# Drosophila melanogaster Nhe2 Sodium/hydrogen exchanger

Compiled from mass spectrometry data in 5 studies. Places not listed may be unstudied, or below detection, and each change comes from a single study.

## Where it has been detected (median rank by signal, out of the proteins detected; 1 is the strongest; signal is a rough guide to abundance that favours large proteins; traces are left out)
- head [rank 3700 of 5800 (2 studies, 3500 to 4000)]
- prepupa [rank 4700 of 6900 (1 study)]

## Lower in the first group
- dissected guts of adult female Drosophila melanogaster | P. entomophila infection (16 h) vs uninfected | 1.6-fold (n=5)

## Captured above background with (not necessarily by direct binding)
- anti-GFP pull-downs from Drosophila S2 cells vs anti-GFP pull-downs from Drosophila S2 cells expressing GFP | detour:GFP pull-down vs GFP alone | quantified only in detour:GFP (n=3)